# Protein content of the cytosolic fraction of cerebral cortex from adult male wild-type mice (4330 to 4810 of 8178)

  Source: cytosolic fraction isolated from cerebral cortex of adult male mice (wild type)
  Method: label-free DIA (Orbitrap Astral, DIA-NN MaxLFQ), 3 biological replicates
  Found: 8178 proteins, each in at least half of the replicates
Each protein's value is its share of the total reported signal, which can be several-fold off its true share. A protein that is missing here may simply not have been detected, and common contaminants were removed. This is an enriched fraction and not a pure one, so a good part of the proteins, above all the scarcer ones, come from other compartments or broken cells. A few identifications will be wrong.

  Ank1  8.6 ppm, known location: cytoplasm and cytoskeleton
  Lactb  8.6 ppm, known location: mitochondrion
  Hs1bp3  8.6 ppm
  Zcchc18  8.6 ppm
  Map4k3  8.6 ppm
  Hbs1l  8.6 ppm, known location: cytoplasm
  Lonp2  8.6 ppm, known location: peroxisome
  Pdlim4  8.6 ppm, known location: cytoplasm and cytoskeleton
  Eva1a  8.6 ppm, known location: endoplasmic reticulum and lysosome
  Sap30bp  8.5 ppm, known location: nucleus
  Mrpl17  8.5 ppm, known location: mitochondrion
  Rpa1  8.5 ppm, known location: nucleus and pml body
  Serpinf2  8.5 ppm, known location: secreted
  Tmem167a  8.5 ppm, known location: Golgi
  Niban1  8.5 ppm, known location: cytoplasm and membrane
  Myrip  8.5 ppm, known location: cytoplasm and perinuclear region
  Flrt3  8.5 ppm, known location: cell membrane and presynaptic cell membrane
  Inppl1  8.5 ppm, known location: cytoplasm and cytosol
  Ttc33  8.5 ppm
  Shisa6  8.5 ppm, known location: postsynaptic density membrane
  Acss1  8.5 ppm, known location: mitochondrion
  Mpdu1  8.5 ppm, known location: membrane
  Scamp2  8.5 ppm, known location: Golgi and recycling endosome membrane
  Exoc6  8.5 ppm, known location: cytoplasm and perinuclear region
  Rpgr  8.4 ppm, known location: Golgi and cytoplasm
  Wdr24  8.4 ppm, known location: lysosome
  Ano8  8.4 ppm, known location: cell membrane
  Tmt1a  8.4 ppm
  Tbc1d8b  8.4 ppm, known location: cytoplasm and cytosol
  Atn1  8.4 ppm, known location: cytoplasm and perinuclear region
  Snx25  8.4 ppm, known location: endosome membrane
  Bmerb1  8.4 ppm
  Ston2  8.4 ppm, known location: cytoplasm and membrane
  Cpne2  8.4 ppm, known location: cytoplasm and nucleus
  Nucb2  8.4 ppm, known location: cytoplasm and perikaryon
  Lzts1  8.4 ppm, known location: cytoplasm and cell membrane
  Syt5  8.4 ppm, known location: cytoplasmic vesicle and secretory vesicle
  Dpm3  8.4 ppm, known location: endoplasmic reticulum
  Fam50a  8.4 ppm, known location: nucleus
  Thnsl2  8.4 ppm
  Rela  8.4 ppm, known location: nucleus and cytoplasm
  Gtf2a2  8.4 ppm, known location: nucleus
  Sec62  8.4 ppm, known location: endoplasmic reticulum
  Dnajc3  8.4 ppm, known location: endoplasmic reticulum
  Mtm1  8.4 ppm, known location: cytoplasm and cell membrane
  Pex5  8.3 ppm, known location: cytoplasm and cytosol
  Mkln1  8.3 ppm, known location: cytoplasm and cytosol
  Hp  8.3 ppm, known location: secreted
  Galnt16  8.3 ppm, known location: Golgi
  Arhgef17  8.3 ppm
  Lsm1  8.3 ppm, known location: cytoplasm and p-body
  Klhl11  8.3 ppm
  Dock5  8.3 ppm, known location: cytoplasm and cell membrane
  Ak2  8.3 ppm, known location: mitochondrion
  Ncoa1  8.3 ppm, known location: nucleus
  Arl5b  8.3 ppm
  Slc4a8  8.3 ppm, known location: cell membrane and apical cell membrane
  Larp7  8.3 ppm, known location: nucleus and nucleoplasm
  Arfgap2  8.3 ppm, known location: cytoplasm and Golgi
  Tmem87a  8.3 ppm, known location: cell membrane and Golgi
  Galt  8.3 ppm
  Rp2  8.3 ppm, known location: cell membrane and cell projection
  Rabac1  8.3 ppm, known location: cell membrane and cytoplasm
  Arc  8.3 ppm, known location: extracellular vesicle membrane and postsynaptic cell membrane
  Trip11  8.3 ppm
  Camk2n1  8.2 ppm, known location: synapse and cell projection
  Commd1  8.2 ppm, known location: nucleus and cytoplasm
  Ptpdc1  8.2 ppm
  Trnau1ap  8.2 ppm, known location: nucleus and cytoplasm
  Mtmr3  8.2 ppm, known location: cytoplasm and cytosol
  Lsm7  8.2 ppm, known location: nucleus
  Ghitm  8.2 ppm, known location: mitochondrion
  Mgrn1  8.2 ppm, known location: early endosome and cytoplasm
  Snrpf  8.2 ppm, known location: cytoplasm and cytosol
  Dennd4c  8.2 ppm, known location: cytoplasmic vesicle membrane and cell membrane
  Kdsr  8.2 ppm, known location: endoplasmic reticulum
  Vgf  8.2 ppm, known location: secreted and cytoplasmic vesicle
  Pcdh7  8.2 ppm
  Serinc5  8.2 ppm, known location: cell membrane
  Tmeff1  8.2 ppm, known location: cell membrane
  Scfd2  8.1 ppm
  Tomm40l  8.1 ppm, known location: mitochondrion
  Ighg1  8.1 ppm
  Pnn  8.1 ppm, known location: nucleus and cell junction
  Bcas2  8.1 ppm, known location: nucleus and nucleolus
  Stat2  8.1 ppm, known location: cytoplasm and nucleus
  Bcar1  8.1 ppm, known location: cell junction and focal adhesion
  Pacsin3  8.1 ppm, known location: cytoplasm and cell membrane
  Gstk1  8.1 ppm, known location: mitochondrion
  Crppa  8.1 ppm, known location: cytoplasm and cytosol
  Fam171b  8.1 ppm, known location: cytoplasmic granule and membrane
  Cdc42ep4  8.1 ppm, known location: endomembrane system and cytoplasm
  Crybb1  8.1 ppm
  Adgrb1  8.1 ppm, known location: cell membrane and cell projection
  Mal  8.1 ppm, known location: membrane and cell membrane
  Ttbk1  8.1 ppm, known location: cytoplasm
  Pdp1  8.1 ppm, known location: mitochondrion
  Adcy3  8.1 ppm, known location: cell membrane and cell projection
  Entpd1  8 ppm, known location: membrane and caveola
  Crabp1  8 ppm, known location: cytoplasm
  L2hgdh  8 ppm, known location: mitochondrion
  Matk  8 ppm, known location: cytoplasm and membrane
  Ubl5  8 ppm, known location: cytoplasm and nucleus
  Ypel5  8 ppm, known location: nucleus and cytoplasm
  Sh3rf1  8 ppm, known location: cytoplasm and perinuclear region
  Cyp2s1  8 ppm, known location: endoplasmic reticulum and microsome membrane
  Traf6  8 ppm, known location: cytoplasm and cell cortex
  Ubac2  8 ppm, known location: endoplasmic reticulum
  Nab2  8 ppm, known location: nucleus
  Abcb9  8 ppm, known location: lysosome
  Mapkapk2  7.9 ppm, known location: cytoplasm and nucleus
  Gpr37  7.9 ppm, known location: cell projection and dendrite
  Mcm2  7.9 ppm, known location: nucleus and chromosome
  Smpd1  7.9 ppm, known location: lysosome and lipid droplet
  Vasp  7.9 ppm, known location: cytoplasm and cytoskeleton
  Igf2r  7.9 ppm, known location: Golgi and endosome membrane
  Klc4  7.9 ppm, known location: cytoplasm and cytoskeleton
  Cstpp1  7.9 ppm, known location: cytoplasm and cytoskeleton
  Cldnd1  7.9 ppm, known location: cell junction and tight junction
  Vwa8  7.9 ppm, known location: mitochondrion
  Mcat  7.9 ppm, known location: mitochondrion
  Vamp7  7.9 ppm, known location: cytoplasmic vesicle and secretory vesicle membrane
  Raver1  7.9 ppm, known location: nucleus and cytoplasm
  Nudt7  7.9 ppm, known location: peroxisome
  Srprb  7.9 ppm, known location: endoplasmic reticulum
  Gprasp2  7.9 ppm
  Igkv1-117  7.9 ppm
  Lamtor4  7.9 ppm, known location: lysosome
  Bcs1l  7.9 ppm, known location: mitochondrion
  Usp20  7.9 ppm, known location: cytoplasm and endoplasmic reticulum
  Cdk16  7.9 ppm, known location: cytoplasm and cytoplasmic vesicle
  Eepd1  7.8 ppm
  Atp6v0e2  7.8 ppm, known location: membrane and cytoplasmic vesicle
  Peak1  7.8 ppm, known location: cytoplasm and cytoskeleton
  Erbb4  7.8 ppm, known location: cell membrane and nucleus
  Kctd1  7.8 ppm, known location: nucleus
  Prpf40a  7.8 ppm, known location: nucleus
  Tbl1xr1  7.8 ppm, known location: nucleus
  Cstf2  7.8 ppm, known location: nucleus
  Cdh11  7.8 ppm, known location: cell membrane
  Arvcf  7.8 ppm, known location: cell junction and adherens junction
  Syt17  7.8 ppm, known location: membrane
  Tspyl1  7.8 ppm, known location: nucleus and nucleolus
  Ppp1r3f  7.8 ppm, known location: membrane
  Cbarp  7.8 ppm, known location: cytoplasmic vesicle and secretory vesicle
  Eps8  7.8 ppm, known location: cytoplasm and cell cortex
  Cnot2  7.8 ppm, known location: cytoplasm and nucleus
  Abl2  7.8 ppm, known location: cytoplasm and cytoskeleton
  Adam10  7.8 ppm, known location: cell membrane and Golgi
  Ahnak  7.7 ppm
  Mindy1  7.7 ppm
  Bbs1  7.7 ppm, known location: cell projection and cilium membrane
  Slc7a4  7.7 ppm, known location: membrane
  Itih2  7.7 ppm, known location: secreted
  Cab39l  7.7 ppm
  Ube2a  7.7 ppm, known location: late endosome and lysosome
  Fem1c  7.7 ppm
  Serpinh1  7.7 ppm, known location: endoplasmic reticulum
  Armc10  7.7 ppm, known location: endoplasmic reticulum and mitochondrion
  Mb21d2  7.7 ppm
  Micall1  7.7 ppm, known location: recycling endosome membrane and late endosome membrane
  Rap2c  7.7 ppm, known location: cytoplasm and recycling endosome membrane
  Uevld  7.6 ppm
  Rbm42  7.6 ppm, known location: nucleus and cytoplasm
  Dnajc27  7.6 ppm, known location: nucleus
  Nup93  7.6 ppm, known location: nucleus and nuclear pore complex
  Egfr  7.6 ppm, known location: cell membrane and endoplasmic reticulum
  Armcx3  7.6 ppm, known location: mitochondrion and cytoplasm
  Pik3r2  7.6 ppm
  Irak1  7.6 ppm, known location: cytoplasm and nucleus
  Farp2  7.6 ppm
  Cacng3  7.6 ppm, known location: membrane
  Ccdc134  7.6 ppm, known location: endoplasmic reticulum and secreted
  Gatad2b  7.6 ppm, known location: nucleus and chromosome
  Naa30  7.6 ppm, known location: cytoplasm and nucleus
  Kctd13  7.6 ppm, known location: nucleus
  Ndufab1  7.6 ppm, known location: mitochondrion
  Morn4  7.6 ppm, known location: cytoplasm and cell projection
  Bsdc1  7.5 ppm
  Khk  7.5 ppm
  C2cd5  7.5 ppm, known location: cytoplasmic vesicle membrane and cytoplasm
  Dkk3  7.5 ppm, known location: secreted
  Mccc2  7.5 ppm, known location: mitochondrion
  Enc1  7.5 ppm, known location: nucleus and cytoplasm
  Prkg1  7.5 ppm, known location: cytoplasm
  Ctbp2  7.5 ppm, known location: nucleus and synapse
  Timm22  7.5 ppm, known location: mitochondrion
  Ighg2c  7.5 ppm
  Rpa2  7.5 ppm, known location: nucleus and pml body
  Mtres1  7.5 ppm, known location: mitochondrion
  S100a6  7.5 ppm, known location: nucleus and cytoplasm
  Kbtbd4  7.5 ppm
  Pum2  7.5 ppm, known location: cytoplasm and cytoplasmic granule
  Rcbtb1  7.5 ppm, known location: nucleus
  Chtop  7.5 ppm, known location: nucleus and nucleolus
  Lifr  7.5 ppm, known location: cell membrane and secreted
  Mrps22  7.5 ppm, known location: mitochondrion
  Slc39a7  7.5 ppm, known location: endoplasmic reticulum and Golgi
  Scpep1  7.5 ppm, known location: secreted
  Galnt1  7.5 ppm, known location: Golgi and secreted
  Syt6  7.5 ppm, known location: cytoplasmic vesicle and secretory vesicle
  Myo1c  7.5 ppm, known location: cytoplasm and nucleus
  Atg4c  7.5 ppm, known location: cytoplasm
  Smarca4  7.5 ppm, known location: nucleus
  Xpo4  7.4 ppm, known location: cytoplasm and nucleus
  Pip5k1b  7.4 ppm, known location: cytoplasm and cytosol
  Ephb2  7.4 ppm, known location: cell membrane and cell projection
  Znf365  7.4 ppm, known location: cytoplasm and cytoskeleton
  Brinp2  7.4 ppm, known location: secreted
  Tamalin  7.4 ppm, known location: cytoplasm and perinuclear region
  Tnfaip8l1  7.4 ppm, known location: cytoplasm
  Adcy8  7.4 ppm, known location: cell membrane and basolateral cell membrane
  Prag1  7.4 ppm, known location: cytoplasm and nucleus
  Stk4  7.4 ppm, known location: cytoplasm and nucleus
  Pals1  7.4 ppm, known location: Golgi and cell membrane
  Ap4m1  7.4 ppm, known location: Golgi and early endosome
  Stk3  7.4 ppm, known location: cytoplasm and nucleus
  Ctc1  7.4 ppm, known location: nucleus and chromosome
  Tmcc2  7.4 ppm, known location: endoplasmic reticulum
  Nup155  7.4 ppm, known location: nucleus and nuclear pore complex
  Zfr  7.4 ppm, known location: nucleus and cytoplasm
  Tmem245  7.4 ppm, known location: membrane
  Ago3  7.4 ppm, known location: cytoplasm and p-body
  Eeig2  7.4 ppm
  Rtn4rl2  7.4 ppm, known location: cell membrane and membrane raft
  Hirip3  7.4 ppm, known location: nucleus
  Plekhm2  7.4 ppm, known location: cytoplasm and lysosome
  Hexim1  7.4 ppm, known location: nucleus and cytoplasm
  Kdelr2  7.4 ppm, known location: endoplasmic reticulum and Golgi
  Sars2  7.4 ppm, known location: mitochondrion
  Dcc  7.4 ppm, known location: membrane
  Gcdh  7.4 ppm, known location: mitochondrion
  Stard3nl  7.4 ppm, known location: late endosome membrane
  Dcun1d4  7.4 ppm, known location: nucleus
  Pde7b  7.3 ppm
  Nt5e  7.3 ppm, known location: cell membrane
  Nrp2  7.3 ppm, known location: membrane
  Ptdss2  7.3 ppm, known location: endoplasmic reticulum and membrane
  Ugt8  7.3 ppm, known location: membrane and endoplasmic reticulum
  Gbp2  7.3 ppm, known location: cytoplasmic vesicle membrane and Golgi
  Uqcc1  7.3 ppm, known location: mitochondrion and cytoplasmic vesicle
  Renbp  7.3 ppm
  Cpox  7.3 ppm, known location: mitochondrion
  Mmab  7.3 ppm, known location: mitochondrion
  Lmna  7.3 ppm, known location: nucleus and nucleoplasm
  Cx3cr1  7.3 ppm, known location: cell membrane
  Lyplal1  7.3 ppm, known location: cytoplasm and cytosol
  Mapkapk5  7.3 ppm, known location: cytoplasm and nucleus
  Acsf3  7.3 ppm, known location: mitochondrion
  Rgs12  7.2 ppm, known location: nucleus and cytoplasm
  Otub2  7.2 ppm
  Mrps30  7.2 ppm, known location: mitochondrion
  Cpt1a  7.2 ppm, known location: mitochondrion
  Tns1  7.2 ppm, known location: cell surface and cell junction
  Cyp2d22  7.2 ppm
  Maea  7.2 ppm, known location: cytoplasm and nucleus
  Trim33  7.2 ppm, known location: nucleus
  Hmox1  7.2 ppm, known location: endoplasmic reticulum
  Arhgef6  7.2 ppm, known location: cell projection and lamellipodium
  Washc3  7.2 ppm, known location: early endosome
  Mast4  7.2 ppm, known location: cytoplasm
  Ranbp10  7.2 ppm, known location: cytoplasm and nucleus
  Jph1  7.2 ppm, known location: cell membrane and endoplasmic reticulum
  Dync2i2  7.2 ppm, known location: cytoplasm and cytoskeleton
  Phka1  7.2 ppm, known location: cell membrane
  Adcy1  7.2 ppm, known location: membrane and cell membrane
  Pter  7.2 ppm, known location: cytoplasm and cytosol
  Rps6ka1  7.2 ppm, known location: nucleus and cytoplasm
  Itgb1  7.2 ppm, known location: cell membrane and cell projection
  Nrip3  7.2 ppm
  Mrps2  7.2 ppm, known location: mitochondrion
  Itch  7.2 ppm, known location: cell membrane and cytoplasm
  Timm23  7.2 ppm, known location: mitochondrion
  Szt2  7.2 ppm, known location: lysosome and peroxisome
  Adi1  7.2 ppm, known location: cytoplasm and nucleus
  Cblb  7.1 ppm, known location: cytoplasm
  Ppp1r1a  7.1 ppm
  Swi5  7.1 ppm, known location: nucleus
  Ccdc43  7.1 ppm
  Trmt2a  7.1 ppm, known location: cytoplasm and cytosol
  Spock2  7.1 ppm, known location: secreted and extracellular space
  Mettl1  7.1 ppm, known location: nucleus
  Msh6  7.1 ppm, known location: nucleus and chromosome
  Lingo2  7.1 ppm, known location: membrane
  Slc27a1  7.1 ppm, known location: cell membrane and mitochondrion
  Mcrip1  7.1 ppm, known location: nucleus and cytoplasm
  Slc4a2  7.1 ppm, known location: apical cell membrane and basolateral cell membrane
  Zng1  7.1 ppm, known location: nucleus
  Celsr2  7.1 ppm, known location: cell membrane
  Mroh1  7.1 ppm, known location: lysosome
  Doc2a  7.1 ppm, known location: cytoplasmic vesicle and secretory vesicle
  Slc25a42  7.1 ppm, known location: mitochondrion
  Casp1  7.1 ppm, known location: cytoplasm and cell membrane
  Tmeff2  7.1 ppm, known location: membrane
  Dact3  7.1 ppm
  5031439G07Rik  7.1 ppm
  Cyb5d2  7 ppm, known location: secreted
  Mrpl39  7 ppm, known location: mitochondrion
  Amigo1  7 ppm, known location: cell membrane and perikaryon
  Cdc27  7 ppm, known location: nucleus and cytoplasm
  Slc6a6  7 ppm, known location: cell membrane
  Auts2  7 ppm, known location: nucleus and cytoplasm
  Omp  7 ppm, found in 2 of 3, known location: cytoplasm
  Tm9sf1  7 ppm, known location: lysosome and cytoplasmic vesicle
  Iglon5  7 ppm, known location: secreted
  Tdrkh  7 ppm, known location: cytoplasm and mitochondrion
  Stk38  7 ppm, known location: nucleus and cytoplasm
  Tenm2  7 ppm, known location: cell membrane and presynaptic cell membrane
  Elp6  7 ppm, known location: cytoplasm and nucleus
  Rnf170  7 ppm, known location: endoplasmic reticulum
  Sod3  7 ppm, known location: secreted and extracellular space
  Plpp6  7 ppm, known location: endoplasmic reticulum and nucleus
  Rictor  6.9 ppm, known location: cell membrane and endoplasmic reticulum
  Rusf1  6.9 ppm, known location: membrane
  Zfand2b  6.9 ppm, known location: endoplasmic reticulum
  Yipf6  6.9 ppm, known location: Golgi
  Hgh1  6.9 ppm
  Flrt1  6.9 ppm, known location: cell membrane and endoplasmic reticulum
  Rab30  6.9 ppm, known location: membrane and Golgi
  Sema4d  6.9 ppm, known location: cell membrane
  Dnal4  6.9 ppm, known location: cytoplasm and cytoskeleton
  Dguok  6.9 ppm, known location: mitochondrion and cytoplasm
  Mrrf  6.9 ppm, known location: mitochondrion
  Mrpl13  6.9 ppm, known location: mitochondrion
  Flcn  6.9 ppm, known location: lysosome and cytoplasm
  Slc4a3  6.9 ppm, known location: cell membrane
  Elfn1  6.9 ppm, known location: membrane and cell projection
  Agpat5  6.9 ppm, known location: endoplasmic reticulum and nucleus
  D3Ertd751e  6.9 ppm
  Wdr4  6.8 ppm, known location: nucleus and chromosome
  Atp8a2  6.8 ppm, known location: membrane and Golgi
  Sbf2  6.8 ppm, known location: cytoplasm and perinuclear region
  Rcan3  6.8 ppm
  Iws1  6.8 ppm, known location: nucleus
  Rdh13  6.8 ppm, known location: mitochondrion
  Trpm3  6.8 ppm, known location: cell membrane
  Tmem63b  6.8 ppm, known location: cell membrane and endoplasmic reticulum
  Cbr4  6.8 ppm, known location: mitochondrion
  Nyap2  6.8 ppm
  Tspan3  6.8 ppm, found in 2 of 3, known location: membrane
  Rcn1  6.8 ppm, known location: endoplasmic reticulum
  Pla2g6  6.8 ppm, known location: cytoplasm and cell membrane
  Nat8l  6.8 ppm, known location: cytoplasm and microsome membrane
  Psd2  6.8 ppm, known location: cell membrane and cell projection
  Ptcd3  6.8 ppm, known location: mitochondrion
  Aqr  6.8 ppm, known location: nucleus and nucleoplasm
  Acads  6.8 ppm, known location: mitochondrion
  Atg12  6.8 ppm, known location: cytoplasm and preautophagosomal structure membrane
  Get1  6.8 ppm, known location: endoplasmic reticulum
  Ergic3  6.8 ppm, known location: endoplasmic reticulum and Golgi
  Rufy2  6.8 ppm, known location: nucleus
  Csnk1g3  6.8 ppm, known location: cytoplasm
  Git2  6.8 ppm
  Acbd5  6.8 ppm, known location: peroxisome
  Pmpcb  6.8 ppm, known location: mitochondrion
  Pym1  6.8 ppm, known location: cytoplasm and nucleus
  Ctbs  6.8 ppm, known location: lysosome
  Parg  6.7 ppm, known location: nucleus
  Mcmbp  6.7 ppm, known location: nucleus
  Arnt2  6.7 ppm, known location: nucleus
  Sesn3  6.7 ppm, known location: cytoplasm
  Epb41  6.7 ppm, known location: nucleus and cytoplasm
  Lgmn  6.7 ppm, known location: lysosome
  Psen1  6.7 ppm, known location: endoplasmic reticulum and Golgi
  Kyat3  6.7 ppm
  Arhgap31  6.7 ppm, known location: cell projection and lamellipodium
  Uqcrh  6.7 ppm, known location: mitochondrion
  Smpdl3a  6.7 ppm, known location: secreted
  Ccdc85a  6.7 ppm, known location: cell junction and adherens junction
  Disp2  6.7 ppm, known location: membrane
  F3  6.7 ppm, known location: membrane
  Agrn  6.7 ppm, known location: synapse and cell membrane
  Suox  6.7 ppm, known location: mitochondrion
  Alkbh6  6.7 ppm, known location: cytoplasm and nucleus
  Pabir1  6.7 ppm, known location: nucleus and cytoplasm
  Cdk5rap3  6.7 ppm, known location: endoplasmic reticulum and cytoplasm
  Urm1  6.6 ppm, known location: cytoplasm
  Nlgn1  6.6 ppm, known location: cell membrane and postsynaptic density
  Saal1  6.6 ppm, known location: nucleus
  Brap  6.6 ppm, known location: cytoplasm
  Jagn1  6.6 ppm, known location: endoplasmic reticulum
  Cept1  6.6 ppm, known location: endoplasmic reticulum and nucleus
  Sympk  6.6 ppm, known location: cytoplasm and cytoskeleton
  Selenoh  6.6 ppm
  Sart1  6.6 ppm, known location: nucleus
  Pdpr  6.6 ppm, known location: mitochondrion
  Nabp2  6.6 ppm, known location: nucleus
  Kcnn2  6.6 ppm, known location: membrane and cytoplasm
  Gls2  6.6 ppm, known location: mitochondrion
  Tax1bp1  6.6 ppm, known location: cytoplasm and mitochondrion
  Nubp2  6.6 ppm, known location: nucleus and cytoplasm
  Pcdhga11  6.6 ppm
  Gabra3  6.6 ppm, known location: postsynaptic cell membrane and cell membrane
  Ankrd40  6.6 ppm
  Erlec1  6.6 ppm, known location: endoplasmic reticulum
  Pde1c  6.6 ppm, known location: lysosome
  Ik  6.6 ppm, known location: nucleus and nucleoplasm
  Adat1  6.6 ppm
  Tmem119  6.6 ppm, known location: cell membrane and cytoplasm
  Foxk2  6.5 ppm, known location: nucleus and cytoplasm
  Rnase4  6.5 ppm, known location: secreted
  Gca  6.5 ppm, known location: cytoplasm and cytoplasmic granule membrane
  Cth  6.5 ppm, known location: cytoplasm
  Dapk3  6.5 ppm, known location: nucleus and pml body
  Taco1  6.5 ppm, known location: mitochondrion
  Acad8  6.5 ppm, known location: mitochondrion
  Tatdn1  6.5 ppm, known location: nucleus
  Kpna2  6.5 ppm, known location: cytoplasm and nucleus
  Coq10a  6.5 ppm
  Abca5  6.5 ppm, known location: Golgi and lysosome
  Sardh  6.5 ppm, known location: mitochondrion
  Fam13c  6.5 ppm
  Rc3h2  6.5 ppm, known location: cytoplasm and p-body
  Fbxl17  6.5 ppm, known location: cytoplasm and nucleus
  Mcf2l  6.5 ppm, known location: cytoplasm and cell membrane
  Ark2n  6.4 ppm, known location: nucleus
  Tmem175  6.4 ppm, known location: endosome membrane and lysosome
  Anks3  6.4 ppm, known location: cell projection and cilium
  Kcnj4  6.4 ppm, known location: cell membrane and postsynaptic cell membrane
  Dnajb12  6.4 ppm, known location: endoplasmic reticulum and nucleus
  Itga6  6.4 ppm, known location: cell membrane
  Cacng2  6.4 ppm, known location: membrane and synapse
  Ulk2  6.4 ppm, known location: cytoplasmic vesicle membrane
  Csmd2  6.4 ppm
  Hsdl2  6.4 ppm, known location: peroxisome and mitochondrion
  Tmem19  6.4 ppm, known location: membrane
  Eci2  6.4 ppm, known location: mitochondrion and peroxisome
  Esyt2  6.4 ppm, known location: cell membrane and endoplasmic reticulum
  Slc39a12  6.4 ppm, known location: membrane
  Jcad  6.4 ppm, known location: cell junction and adherens junction
  Nup153  6.4 ppm, known location: nucleus and nuclear pore complex
  Mecp2  6.4 ppm, known location: nucleus
  Zgpat  6.4 ppm, known location: nucleus
  Mturn  6.4 ppm, known location: cytoplasm
  Htra1  6.4 ppm, known location: cell membrane and secreted
  Htra2  6.3 ppm, known location: mitochondrion
  Hsd11b1  6.3 ppm, known location: endoplasmic reticulum
  Dmac2l  6.3 ppm, known location: mitochondrion
  Fez1  6.3 ppm, known location: cytoplasm and cytoskeleton
  Tub  6.3 ppm, known location: cytoplasm and nucleus
  Tmsb4x  6.3 ppm, known location: cytoplasm and cytoskeleton
  Tcof1  6.3 ppm, known location: nucleus and nucleolus
  Sidt1  6.3 ppm, known location: membrane
  Cmss1  6.3 ppm
  Grm1  6.3 ppm, known location: cell membrane and postsynaptic cell membrane
  Vps9d1  6.3 ppm
  Ctsz  6.3 ppm, known location: lysosome
  Zfr2  6.3 ppm
  Zfyve27  6.3 ppm, known location: recycling endosome membrane and endoplasmic reticulum
  Aig1  6.3 ppm, known location: cell membrane
  Ap4e1  6.3 ppm, known location: Golgi
  Mtmr6  6.3 ppm, known location: cytoplasm and endoplasmic reticulum
  Doc2b  6.3 ppm, found in 2 of 3, known location: cytoplasm and cytoplasmic granule
  Sdc4  6.3 ppm, known location: membrane and secreted
  Kcnip3  6.3 ppm
  Dalrd3  6.3 ppm
  Psme4  6.3 ppm, known location: cytoplasm and cytosol
  Mrps31  6.3 ppm, known location: mitochondrion
  Sgpl1  6.3 ppm, known location: endoplasmic reticulum
  Htatip2  6.3 ppm, known location: cytoplasm
  Nacc1  6.3 ppm, known location: nucleus and cytoplasm
  Sgsm3  6.3 ppm, known location: cytoplasm
  Mvb12b  6.2 ppm, known location: endosome and late endosome membrane
  Letmd1  6.2 ppm, known location: mitochondrion and nucleus
  Cnnm1  6.2 ppm, known location: cell membrane
  Gfm1  6.2 ppm, known location: mitochondrion
  Anxa1  6.2 ppm, known location: nucleus and cytoplasm
  Parva  6.2 ppm, known location: cell junction and focal adhesion
  Limd2  6.2 ppm, known location: cytoplasm and nucleus
  Tnk2  6.2 ppm, known location: cell membrane and nucleus
  Cyp51a1  6.2 ppm, known location: endoplasmic reticulum and microsome membrane
  Ttc39b  6.2 ppm
  Mrto4  6.2 ppm, known location: nucleus and nucleolus
  Ddx19b  6.2 ppm
  Wdr20  6.2 ppm, known location: cytoplasm and nucleus
  Cacna1b  6.2 ppm, known location: membrane
  Nol4  6.2 ppm, known location: nucleus and nucleolus
  Syvn1  6.2 ppm, known location: endoplasmic reticulum
  Eef2k  6.1 ppm
  Dok6  6.1 ppm
  Emc10  6.1 ppm, known location: secreted and endoplasmic reticulum